Mouse aorta 3 h after intraperitoneal LPS versus saline injection

C57BL/6J mice received an intraperitoneal injection of bacterial lipopolysaccharide (LPS, 9 mg/kg), a model of the systemic inflammation seen in sepsis, or saline as a control. Aortas were taken 3 h later, washed in cold buffer to reduce blood carry-over, and their proteins compared. LPS activates innate immune cells through TLR4 and quickly recruits neutrophils to blood vessels.

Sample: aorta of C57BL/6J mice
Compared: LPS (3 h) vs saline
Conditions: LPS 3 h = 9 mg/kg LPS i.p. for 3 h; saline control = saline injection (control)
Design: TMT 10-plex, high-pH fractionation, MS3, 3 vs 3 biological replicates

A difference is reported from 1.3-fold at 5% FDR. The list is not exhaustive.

Of 2193 proteins compared, 1 was higher and none lower in “LPS 3 h” than in “saline control”.

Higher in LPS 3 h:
Symbol,Description,Fold,Same direction in
Ptx3,Pentraxin-related protein PTX3,6.2x,3/3

Pentraxin-related protein PTX3 rises clearly at this point (about 6-fold). PTX3 is a soluble pattern-recognition molecule that neutrophils store in their granules and release on activation, so it may be deposited in the vessel wall by infiltrating or adherent neutrophils rather than made by aortic cells.